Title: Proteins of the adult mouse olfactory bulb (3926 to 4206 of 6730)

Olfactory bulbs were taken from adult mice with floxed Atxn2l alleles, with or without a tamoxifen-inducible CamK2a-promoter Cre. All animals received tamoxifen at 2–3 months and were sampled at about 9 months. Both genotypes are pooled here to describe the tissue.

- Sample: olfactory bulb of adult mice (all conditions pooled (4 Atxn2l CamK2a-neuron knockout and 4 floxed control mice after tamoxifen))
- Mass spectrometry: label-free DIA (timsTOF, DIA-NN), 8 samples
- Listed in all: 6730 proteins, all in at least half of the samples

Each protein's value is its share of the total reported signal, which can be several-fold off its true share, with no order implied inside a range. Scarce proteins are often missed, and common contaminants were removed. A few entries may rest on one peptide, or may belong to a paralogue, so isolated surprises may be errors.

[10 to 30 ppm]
- AASS
- ABCB9
- ABCC4
- ABHD17A
- ABHD17B
- ABHD3
- ABHD4
- ACBD6
- ADI1
- AFM
- AGO3
- AGPS
- AKAP8L
- ALKBH5
- AMFR
- ANAPC7
- ANKIB1
- ANO10
- ARAP2
- ARHGAP31
- ARHGAP33
- ARMCX3
- ARPC1B
- ARSB
- ATG12
- ATP12A
- ATPAF2
- ATXN3
- BCS1L
- BET1
- BLTP1
- BNIP1
- BRD4
- BZW2
- C3
- CAMK2N1
- CAPG
- CAPN1
- CBS
- CCDC92B
- CDH6
- CEP135
- CGNL1
- CHN1
- CIAO3
- CLIC5
- CLMP
- CMBL
- CNGA2
- CNNM1
- CNOT10
- COG4
- COMMD4
- COQ6
- CPOX
- CRACDL
- CRELD2
- CSTF1
- CTIF
- CUTA
- CWF19L1
- DBR1
- DCUN1D5
- DDRGK1
- DEPTOR
- DGUOK
- DHPS
- DHX38
- DIDO1
- DIS3L2
- DMAC2
- DNAJB6
- DNAJC27
- DNMT1
- DPF1
- DUS3L
- ELAVL4
- ELP2
- EPHB2
- ERBIN
- ERGIC3
- ERLIN1
- EXOC6
- EXOSC1
- FAF2
- Fam110b – Protein FAM110B from Sylvia atricapilla
- Fam172a – F172A regulator from Pygoscelis papua
- FAT1
- FKBP15
- FLNC
- FMO1
- FOSB
- FRY
- FXN
- GAS2
- GHITM
- GID4
- GPSM2
- GRID1
- GRIK2
- GYS1
- HEBP1
- HKDC1
- ICMT
- IDS
- IFT46
- IKBKB
- IKBKG
- INPPL1
- IPO11
- IRF2BP2
- KCNB2
- KCNIP3
- KCNQ5
- KCNT1
- KCTD2
- KCTD8
- KDSR
- KHDRBS2
- KIAA1549 – KIAA1549 from Nothobranchius korthausae
- KIF3C
- KIFC2
- LAMA4
- LAMTOR5
- LRRC75A
- LRRC8C
- LSM14A
- LZTS1
- LZTS3
- MAP2K7
- MAP3K10
- MAP4K5
- MAPK9
- MAST1
- MBLAC2
- MCF2L
- MCFD2
- METTL3
- MKLN1
- MOGS
- MPC1
- MRGBP
- MRI1
- MTMR6
- MTSS2
- NACAD
- NDUFB1
- NEXN
- NFAT5
- NKAIN2
- NKAP
- NOL4L
- NOLC1
- NOP2
- NOS1AP
- NPEPL1
- NRF1
- NTMT1
- NUDCD3
- NUDT15
- NUP54
- NUP85
- OPRD1
- OSBPL10
- OSBPL11
- OTUD7B
- PALS1
- PANK2
- PAPSS2
- PCM1
- PDCD4
- PDCL3
- PDE1C
- PDYN
- PEX11B
- PHIP
- PHKA2
- PIK3CA
- PKN1
- PLEKHO1
- PLPP3
- POLR1C
- PPFIA1
- PPIL3
- PPM1B
- PPP2R2B
- PPP4C
- PPT2
- PRKAA2
- PRKAB2
- PRODH
- PRRC2B
- PTBP3
- PTP4A1
- PTPRM
- R3HDM2
- RAB9A
- RARS2
- RBCK1
- RHOT2
- RPE
- RPS6KC1
- RRAGC
- RTKN
- RUNDC3B
- S100A4
- SBNO1
- SCAF8
- SCN3A
- SDCBP
- SDF2
- SEPHS2
- SEPTIN10
- SIDT1
- SIPA1L3
- SKIC2
- SLC24A4
- SLITRK1
- SLITRK4
- SLTM
- SMARCB1
- SMDT1
- SMYD3
- SNX15
- SNX19
- SPHKAP
- SPIN1
- SPRED2
- SRXN1
- STARD7
- STIM2
- STK11
- SUMF2
- SUPV3L1
- SYMPK
- SYNPR
- TAOK3
- TARS2
- TBC1D10A
- TBC1D22B
- TBCC
- TBK1
- TBL1X
- TBR1
- TCF4
- TENM1
- TEX10
- THSD7A
- TLE5
- TMEM266 – Transmembrane protein 266 from Anas platyrhynchos
- TNC
- TRAPPC14
- TRAPPC4
- TRMT6
- TRMT61A
- TRRAP
- TSC1
- TUT7
- TXLNA
- UBAP2
- UBE2D3
- UBE3B
- UBE3C
- UBE4A
- UBQLN4
- UBR2
- UGDH
- UNC5A
- UROD
- USP10
- VPS39
- WDR12
- WDR35
- WDR59
- WWOX
- XPO5
- YTHDC1
- ZDHHC9
- ZMAT2
- ZMYM2
- ZMYND11